**Cricetulus griseus Dolichyl-diphosphooligosaccharide--protein glycosyltransferase subunit 2 (I79_002619) [G3GXX4]**

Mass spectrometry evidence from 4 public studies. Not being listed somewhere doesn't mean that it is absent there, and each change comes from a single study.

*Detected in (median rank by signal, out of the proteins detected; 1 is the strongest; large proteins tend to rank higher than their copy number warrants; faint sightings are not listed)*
- CHO-K1GS cells	rank 470 of 4700 (1 study)
- CHO-K1 cells	rank 480 of 4400 (3 studies, 240 to 690)

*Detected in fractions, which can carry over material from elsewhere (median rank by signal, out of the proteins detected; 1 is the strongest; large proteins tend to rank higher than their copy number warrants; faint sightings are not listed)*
- CHO cells, subcellular fractions pooled	rank 550 of 4600 (1 study)